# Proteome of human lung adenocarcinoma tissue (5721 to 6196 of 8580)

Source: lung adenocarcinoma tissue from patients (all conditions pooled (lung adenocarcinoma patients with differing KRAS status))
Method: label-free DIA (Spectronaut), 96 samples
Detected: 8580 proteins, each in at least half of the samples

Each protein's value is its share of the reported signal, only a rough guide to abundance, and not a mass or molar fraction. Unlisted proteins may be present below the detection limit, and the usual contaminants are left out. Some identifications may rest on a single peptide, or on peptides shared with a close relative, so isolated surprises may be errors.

MICU1: 14 ppm; KIFBP: 14 ppm; SUGP2: 14 ppm, detected in 95 of 96; PDLIM3: 14 ppm; CEBPD: 14 ppm, detected in 89 of 96; NPRL3: 14 ppm, detected in 94 of 96; DDX60L: 14 ppm, detected in 74 of 96; RABEP1: 14 ppm; THBD: 14 ppm, detected in 91 of 96; DUOX1: 14 ppm, detected in 92 of 96; VANGL1: 14 ppm, detected in 89 of 96; PBLD: 14 ppm; ZSWIM8: 14 ppm; TJAP1: 14 ppm, detected in 95 of 96; ANTKMT: 14 ppm, detected in 67 of 96; OLFM4: 14 ppm, detected in 77 of 96; ANTXR1: 14 ppm, detected in 95 of 96; FGR: 13 ppm, detected in 91 of 96; NECTIN4: 13 ppm, detected in 92 of 96; MYBBP1A: 13 ppm; NT5C3A: 13 ppm; MAP3K4: 13 ppm, detected in 93 of 96; LIPH: 13 ppm, detected in 79 of 96.
TATDN3: 13 ppm, detected in 83 of 96; DHX36: 13 ppm; NR2F2: 13 ppm, detected in 87 of 96; RBM33: 13 ppm, detected in 95 of 96; CD8A: 13 ppm, detected in 95 of 96; DDA1: 13 ppm; GAMT: 13 ppm, detected in 88 of 96; SPIN1: 13 ppm; RPRD2: 13 ppm; NFKBIE: 13 ppm, detected in 95 of 96; UBE2B: 13 ppm, detected in 76 of 96; SRPK1: 13 ppm; SPG11: 13 ppm, detected in 94 of 96; CFHR2: 13 ppm, detected in 74 of 96; NMNAT3: 13 ppm, detected in 94 of 96; OSBPL11: 13 ppm; HDC: 13 ppm, detected in 52 of 96; POLE4: 13 ppm, detected in 84 of 96; TMEM164: 13 ppm, detected in 91 of 96; ADNP: 13 ppm; TYK2: 13 ppm, detected in 94 of 96; MYO5C: 13 ppm, detected in 95 of 96; CD4: 13 ppm, detected in 95 of 96.
ARID1B: 13 ppm; FNDC3B: 13 ppm, detected in 94 of 96; OASL: 13 ppm; USP25: 13 ppm; ADO: 13 ppm; SPP1: 13 ppm, detected in 61 of 96; RIN3: 13 ppm, detected in 95 of 96; ATXN3: 13 ppm; RBM34: 13 ppm, detected in 90 of 96; C5AR1: 13 ppm, detected in 90 of 96; AKAP17A: 13 ppm, detected in 94 of 96; PHIP: 13 ppm; SNX15: 13 ppm; MBOAT2: 13 ppm; USP16: 13 ppm, detected in 93 of 96; INTS7: 13 ppm, detected in 94 of 96; CCDC88B: 13 ppm, detected in 95 of 96; MTG1: 13 ppm, detected in 88 of 96; ZNF22: 13 ppm; PUM3: 13 ppm, detected in 90 of 96; PISD: 13 ppm, detected in 93 of 96; MARVELD1: 13 ppm, detected in 91 of 96; RBFA: 13 ppm, detected in 74 of 96.
UTP20: 13 ppm, detected in 78 of 96; TRMT5: 13 ppm; NOVA1: 13 ppm, detected in 85 of 96; CCDC12: 13 ppm, detected in 93 of 96; STAM2: 13 ppm; MAPT: 13 ppm, detected in 72 of 96; TIMM21: 13 ppm; AKT2: 13 ppm; IGLV6-57: 13 ppm, detected in 89 of 96; LPA: 13 ppm, detected in 87 of 96; EPB41L5: 13 ppm, detected in 95 of 96; LPCAT4: 13 ppm; PNISR: 13 ppm, detected in 85 of 96; MYCT1: 13 ppm, detected in 79 of 96; HEATR1: 13 ppm, detected in 94 of 96; PAK1IP1: 13 ppm, detected in 93 of 96; TOMM40L: 13 ppm, detected in 90 of 96; GPATCH1: 13 ppm, detected in 66 of 96; CCRL2: 13 ppm, detected in 67 of 96; SGK3: 13 ppm; LMF1: 13 ppm, detected in 95 of 96; PDCD2L: 13 ppm, detected in 90 of 96; VRK2: 13 ppm, detected in 90 of 96.
CRADD: 13 ppm; CMTM4: 13 ppm, detected in 92 of 96; RUFY3: 13 ppm; ANKRD27: 13 ppm, detected in 93 of 96; SLC9A6: 13 ppm; RNF214: 13 ppm; MYL4: 13 ppm, detected in 85 of 96; DUSP22: 13 ppm; WDR48: 13 ppm; KEAP1: 13 ppm, detected in 95 of 96; NCAPD2: 13 ppm, detected in 83 of 96; COL11A1: 13 ppm, detected in 80 of 96; CPEB4: 13 ppm, detected in 91 of 96; SCRN3: 13 ppm, detected in 95 of 96; PIK3AP1: 13 ppm; CNNM3: 13 ppm; IGLV4-69: 13 ppm, detected in 79 of 96; ZC2HC1A: 13 ppm; PHAF1: 13 ppm, detected in 93 of 96; COQ9: 13 ppm; SARDH: 13 ppm; REEP4: 13 ppm, detected in 95 of 96; MED4: 13 ppm, detected in 95 of 96.
TREX1: 13 ppm, detected in 95 of 96; HOOK1: 13 ppm, detected in 95 of 96; MICALL2: 13 ppm, detected in 95 of 96; FCGBP: 13 ppm; EPN3: 13 ppm; GZMH: 13 ppm, detected in 90 of 96; APP: 13 ppm; METTL13: 13 ppm, detected in 95 of 96; PBX2: 13 ppm, detected in 95 of 96; SPP2: 13 ppm, detected in 91 of 96; BRD8: 13 ppm, detected in 94 of 96; GTPBP6: 13 ppm, detected in 94 of 96; SAMD1: 13 ppm, detected in 95 of 96; GTF2H4: 13 ppm, detected in 95 of 96; DPY19L4: 13 ppm, detected in 49 of 96; ERCC2: 13 ppm, detected in 89 of 96; POP1: 13 ppm; PPFIBP1: 13 ppm; CAMSAP3: 13 ppm, detected in 95 of 96; WDR41: 13 ppm, detected in 94 of 96; TNFAIP8: 13 ppm; DENND1C: 13 ppm, detected in 67 of 96; GGACT: 13 ppm, detected in 90 of 96.
ABHD17C: 13 ppm, detected in 85 of 96; SCOC: 13 ppm, detected in 90 of 96; DYNLT3: 13 ppm; FAM3B: 13 ppm, detected in 53 of 96; CYB561: 13 ppm, detected in 94 of 96; NPM3: 13 ppm, detected in 91 of 96; INTS6: 13 ppm, detected in 94 of 96; LSM14B: 13 ppm, detected in 95 of 96; SH3D19: 13 ppm; SLC35E1: 13 ppm, detected in 95 of 96; WDR12: 13 ppm; CTR9: 13 ppm, detected in 95 of 96; FBXW2: 13 ppm, detected in 89 of 96; WDR74: 13 ppm, detected in 94 of 96; BOLA1: 13 ppm, detected in 92 of 96; SRPX2: 13 ppm, detected in 79 of 96; ARHGAP26: 13 ppm, detected in 93 of 96; HEATR5B: 13 ppm; RPAP1: 13 ppm, detected in 95 of 96; CDC123: 13 ppm, detected in 75 of 96; EGLN1: 13 ppm; FCHSD1: 13 ppm, detected in 91 of 96; MLST8: 13 ppm.
NDUFA1: 13 ppm, detected in 85 of 96; GTF3C1: 13 ppm; ATL2: 13 ppm; LDLRAP1: 13 ppm, detected in 94 of 96; ICMT: 13 ppm, detected in 88 of 96; PIGG: 13 ppm; NEXN: 13 ppm; PLA2G4F: 13 ppm, detected in 82 of 96; RIPK3: 13 ppm, detected in 94 of 96; PTPRD: 13 ppm, detected in 91 of 96; DHX38: 13 ppm; CFD: 13 ppm; MTIF3: 13 ppm, detected in 91 of 96; INTS10: 13 ppm; GATC: 13 ppm, detected in 91 of 96; KIAA1143: 13 ppm, detected in 94 of 96; HMGCS2: 13 ppm, detected in 84 of 96; RBSN: 13 ppm, detected in 95 of 96; FAM185A: 13 ppm, detected in 90 of 96; STAMBP: 13 ppm; AP5M1: 13 ppm, detected in 89 of 96; PALM2: 13 ppm, detected in 76 of 96; SLC8B1: 13 ppm, detected in 70 of 96.
SLC30A5: 13 ppm, detected in 89 of 96; RUFY2: 13 ppm, detected in 95 of 96; IGHV1-2: 13 ppm, detected in 60 of 96; GPKOW: 13 ppm; PKP1: 13 ppm, detected in 90 of 96; ALKBH7: 13 ppm, detected in 85 of 96; BNIP3L: 13 ppm, detected in 92 of 96; PDS5A: 13 ppm; NOC2L: 13 ppm; LAMA2: 13 ppm, detected in 94 of 96; DERL3: 13 ppm, detected in 72 of 96; FIG4: 13 ppm; SDAD1: 13 ppm, detected in 90 of 96; TOR2A: 13 ppm, detected in 90 of 96; NEB: 13 ppm, detected in 95 of 96; NOSTRIN: 13 ppm, detected in 94 of 96; ITGA11: 13 ppm, detected in 95 of 96; POLR2I: 13 ppm, detected in 95 of 96; SULT1C2: 12 ppm, detected in 93 of 96; FAT4: 12 ppm, detected in 90 of 96; WDR75: 12 ppm, detected in 77 of 96; NKIRAS2: 12 ppm, detected in 94 of 96; PNKD: 12 ppm.
TRMT1L: 12 ppm; ELP6: 12 ppm, detected in 95 of 96; ADGRF5: 12 ppm, detected in 87 of 96; PPM1H: 12 ppm, detected in 90 of 96; BAG1: 12 ppm; ITGAL: 12 ppm; FKBP15: 12 ppm; VPS50: 12 ppm; GCC1: 12 ppm, detected in 93 of 96; MTA1: 12 ppm; ANKRD17: 12 ppm; P2RX7: 12 ppm, detected in 85 of 96; SLC16A1: 12 ppm, detected in 74 of 96; TTC1: 12 ppm; RPS6KB2: 12 ppm, detected in 92 of 96; MARS2: 12 ppm, detected in 95 of 96; SCAF4: 12 ppm, detected in 95 of 96; PREX1: 12 ppm; CDH3: 12 ppm, detected in 93 of 96; CALHM2: 12 ppm, detected in 90 of 96; TCEAL3: 12 ppm; MSR1: 12 ppm; PHF23: 12 ppm, detected in 91 of 96.
ANTXR2: 12 ppm, detected in 95 of 96; MINDY2: 12 ppm, detected in 82 of 96; ASDURF: 12 ppm, detected in 71 of 96; SESTD1: 12 ppm, detected in 91 of 96; XYLB: 12 ppm, detected in 91 of 96; SCAF11: 12 ppm; MRPL35: 12 ppm, detected in 81 of 96; PEX13: 12 ppm, detected in 93 of 96; SCARF2: 12 ppm, detected in 94 of 96; CCDC97: 12 ppm, detected in 94 of 96; CDC27: 12 ppm; PTPRG: 12 ppm; CTTNBP2NL: 12 ppm, detected in 95 of 96; ZNF598: 12 ppm; MAP4K4: 12 ppm; ATRN: 12 ppm; TRAPPC8: 12 ppm; TRAPPC11: 12 ppm; ATG13: 12 ppm, detected in 89 of 96; ZC3H7A: 12 ppm; APBA1: 12 ppm, detected in 82 of 96; BTAF1: 12 ppm, detected in 95 of 96; PIK3C2B: 12 ppm, detected in 81 of 96.
MT2A: 12 ppm; C7orf25: 12 ppm, detected in 94 of 96; CLIP2: 12 ppm; SLC9A1: 12 ppm, detected in 94 of 96; PDE4DIP: 12 ppm; CRIPT: 12 ppm, detected in 89 of 96; CD300LF: 12 ppm, detected in 80 of 96; CHD3: 12 ppm, detected in 94 of 96; TOX4: 12 ppm; AP5S1: 12 ppm; BICD2: 12 ppm, detected in 95 of 96; PEX19: 12 ppm; PHLDB1: 12 ppm, detected in 95 of 96; PRAG1: 12 ppm, detected in 88 of 96; HPF1: 12 ppm; DDR1: 12 ppm, detected in 93 of 96; TP53BP2: 12 ppm, detected in 82 of 96; URI1: 12 ppm, detected in 95 of 96; FEZ2: 12 ppm, detected in 95 of 96; KLHL22: 12 ppm; CLCN3: 12 ppm, detected in 87 of 96; TCAF2: 12 ppm, detected in 93 of 96; SLCO2B1: 12 ppm, detected in 89 of 96.
PRX: 12 ppm, detected in 88 of 96; WIZ: 12 ppm, detected in 92 of 96; CCDC25: 12 ppm, detected in 94 of 96; AKAP8: 12 ppm, detected in 94 of 96; FBXW11: 12 ppm; CAPN5: 12 ppm, detected in 95 of 96; PDZD11: 12 ppm, detected in 93 of 96; PVR: 12 ppm; NFATC2IP: 12 ppm, detected in 95 of 96; KRR1: 12 ppm, detected in 93 of 96; TRIM32: 12 ppm; ARMH3: 12 ppm; SLX9: 12 ppm, detected in 93 of 96; MAN2A2: 12 ppm, detected in 94 of 96; SAP130: 12 ppm, detected in 94 of 96; DAPK2: 12 ppm, detected in 80 of 96; MT-CO3: 12 ppm; ARHGAP8: 12 ppm, detected in 86 of 96; C16orf54: 12 ppm, detected in 75 of 96; CEBPB: 12 ppm, detected in 90 of 96; COQ3: 12 ppm, detected in 89 of 96; MARCO: 12 ppm, detected in 93 of 96; NOSIP: 12 ppm.
PITPNC1: 12 ppm, detected in 84 of 96; AFG1L: 12 ppm, detected in 84 of 96; THEM4: 12 ppm, detected in 93 of 96; ZZEF1: 12 ppm; MRPS18C: 12 ppm, detected in 82 of 96; ADCY7: 12 ppm, detected in 76 of 96; DOCK1: 12 ppm; MMP7: 12 ppm, detected in 82 of 96; IFT140: 12 ppm, detected in 94 of 96; LRRK2: 12 ppm; TC2N: 12 ppm, detected in 84 of 96; AHCTF1: 12 ppm; PF4: 12 ppm, detected in 78 of 96; BOK: 12 ppm, detected in 95 of 96; UBE2Q1: 12 ppm, detected in 93 of 96; MATN2: 12 ppm, detected in 84 of 96; CIT: 12 ppm, detected in 89 of 96; AP5Z1: 12 ppm; F11: 12 ppm, detected in 64 of 96; EEF2K: 12 ppm, detected in 94 of 96; IL1RAP: 12 ppm; PMF1: 12 ppm, detected in 94 of 96; CYTH4: 12 ppm, detected in 93 of 96.
PRXL2C: 12 ppm, detected in 78 of 96; RBKS: 12 ppm, detected in 95 of 96; SMCHD1: 12 ppm; VIRMA: 12 ppm, detected in 95 of 96; CUSTOS: 12 ppm, detected in 86 of 96; GFM2: 12 ppm; SZRD1: 12 ppm; PRG4: 12 ppm, detected in 78 of 96; CEP41: 12 ppm; MAP4K1: 12 ppm, detected in 89 of 96; IFI44L: 12 ppm, detected in 63 of 96; C2CD5: 12 ppm; SNX11: 12 ppm, detected in 88 of 96; TUSC2: 12 ppm, detected in 53 of 96; HLA-G: 12 ppm, detected in 78 of 96; IRF5: 12 ppm; APLP2: 12 ppm; PLVAP: 12 ppm, detected in 90 of 96; MAN1A2: 12 ppm; IGF1R: 12 ppm, detected in 94 of 96; MTMR14: 12 ppm; NR2C2: 12 ppm; VPS39: 12 ppm.
KIF13A: 12 ppm; ITGB3: 12 ppm, detected in 95 of 96; DNAJC17: 12 ppm; MEX3A: 12 ppm, detected in 73 of 96; CROT: 12 ppm, detected in 94 of 96; VIPAS39: 12 ppm; BTK: 12 ppm; GNA14: 12 ppm, detected in 89 of 96; C15orf40: 12 ppm, detected in 65 of 96; ZMIZ1: 12 ppm, detected in 77 of 96; PLXNB1: 12 ppm, detected in 84 of 96; HIRA: 12 ppm; RRP12: 12 ppm, detected in 95 of 96; CASKIN2: 12 ppm; SAMSN1: 12 ppm, detected in 85 of 96; SFXN4: 12 ppm, detected in 95 of 96; CNEP1R1: 12 ppm, detected in 64 of 96; JUND: 12 ppm, detected in 87 of 96; KCTD5: 12 ppm, detected in 84 of 96; KIF3B: 12 ppm, detected in 95 of 96; SSPN: 12 ppm, detected in 85 of 96; MIS12: 12 ppm, detected in 61 of 96; TANK: 12 ppm, detected in 92 of 96.
EPHA5: 12 ppm, detected in 84 of 96; CHML: 12 ppm, detected in 74 of 96; TXNDC11: 12 ppm, detected in 94 of 96; MTHFSD: 12 ppm, detected in 75 of 96; FTSJ3: 12 ppm, detected in 94 of 96; GALNT10: 12 ppm, detected in 89 of 96; NR2C2AP: 12 ppm, detected in 95 of 96; FOXK2: 12 ppm, detected in 77 of 96; DCP1B: 12 ppm, detected in 84 of 96; KIT: 12 ppm, detected in 73 of 96; SLC11A2: 12 ppm, detected in 91 of 96; MRPS14: 12 ppm, detected in 95 of 96; TBRG4: 12 ppm, detected in 95 of 96; NFIX: 12 ppm, detected in 95 of 96; QPCT: 12 ppm, detected in 89 of 96; MED23: 12 ppm; GPC4: 12 ppm, detected in 95 of 96; RNF149: 12 ppm, detected in 94 of 96; CTH: 12 ppm, detected in 91 of 96; TMEM120A: 12 ppm; SMG9: 12 ppm; LIMK2: 12 ppm, detected in 84 of 96; LRSAM1: 12 ppm.
LIG1: 12 ppm, detected in 92 of 96; NSMCE4A: 12 ppm; SLC2A6: 12 ppm, detected in 83 of 96; CRELD2: 12 ppm; CDC37L1: 12 ppm, detected in 77 of 96; RASA4: 12 ppm, detected in 80 of 96; TMEM101: 12 ppm, detected in 87 of 96; CRYBG1: 12 ppm; UNK: 12 ppm, detected in 95 of 96; FGD5: 12 ppm, detected in 86 of 96; TTYH3: 12 ppm, detected in 64 of 96; OPTN: 12 ppm; ZNF593: 12 ppm, detected in 87 of 96; SLU7: 12 ppm, detected in 77 of 96; PIK3C2A: 11 ppm; KIAA0319L: 11 ppm, detected in 95 of 96; CDK1: 11 ppm, detected in 89 of 96; NAA35: 11 ppm, detected in 93 of 96; VNN2: 11 ppm, detected in 72 of 96; DENND3: 11 ppm, detected in 95 of 96; VEZF1: 11 ppm, detected in 94 of 96; VSIG2: 11 ppm, detected in 71 of 96; LTN1: 11 ppm.
BCL2L2: 11 ppm, detected in 90 of 96; IFITM1: 11 ppm, detected in 66 of 96; DDX54: 11 ppm, detected in 95 of 96; DOCK5: 11 ppm, detected in 95 of 96; SRCAP: 11 ppm; WASHC3: 11 ppm; GLOD5: 11 ppm, detected in 77 of 96; CHST9: 11 ppm, detected in 91 of 96; FASTKD2: 11 ppm, detected in 95 of 96; LPGAT1: 11 ppm, detected in 95 of 96; DHTKD1: 11 ppm, detected in 95 of 96; PIP5K1C: 11 ppm, detected in 95 of 96; ADSS1: 11 ppm, detected in 94 of 96; ZFYVE16: 11 ppm, detected in 94 of 96; CHUK: 11 ppm, detected in 93 of 96; TELO2: 11 ppm, detected in 95 of 96; ADARB1: 11 ppm; HMG20A: 11 ppm; ISCA1: 11 ppm, detected in 82 of 96; PEX3: 11 ppm, detected in 95 of 96; TXNL4A: 11 ppm, detected in 94 of 96; STAP2: 11 ppm, detected in 83 of 96; AKAP10: 11 ppm, detected in 94 of 96.
TAF4: 11 ppm; UBAP1: 11 ppm, detected in 91 of 96; RABEPK: 11 ppm, detected in 86 of 96; DHX35: 11 ppm, detected in 88 of 96; HAUS3: 11 ppm, detected in 64 of 96; RNF5: 11 ppm, detected in 82 of 96; COL5A3: 11 ppm, detected in 72 of 96; SEC22A: 11 ppm, detected in 92 of 96; TBC1D8B: 11 ppm, detected in 92 of 96; JADE2: 11 ppm, detected in 67 of 96; MAMDC2: 11 ppm, detected in 80 of 96; ARMC6: 11 ppm; HMGCS1: 11 ppm, detected in 94 of 96; LLPH: 11 ppm, detected in 81 of 96; SYNRG: 11 ppm, detected in 94 of 96; PPDPF: 11 ppm, detected in 81 of 96; ABCC4: 11 ppm, detected in 90 of 96; ALG13: 11 ppm, detected in 87 of 96; POLR1A: 11 ppm, detected in 91 of 96; IGHV4-4: 11 ppm, detected in 75 of 96; RNASEH2B: 11 ppm; ATG12: 11 ppm, detected in 93 of 96; NUMBL: 11 ppm, detected in 93 of 96.
CDK18: 11 ppm; DOHH: 11 ppm; METTL9: 11 ppm, detected in 78 of 96; SYTL4: 11 ppm, detected in 79 of 96; DNTTIP1: 11 ppm, detected in 93 of 96; FCN3: 11 ppm, detected in 94 of 96; GBP4: 11 ppm; RILP: 11 ppm, detected in 95 of 96; DHX8: 11 ppm, detected in 95 of 96; UQCC5: 11 ppm, detected in 81 of 96; RIOK3: 11 ppm, detected in 89 of 96; PLXND1: 11 ppm; MIF4GD: 11 ppm; TCF25: 11 ppm; FYN: 11 ppm, detected in 69 of 96; TAF8: 11 ppm, detected in 94 of 96.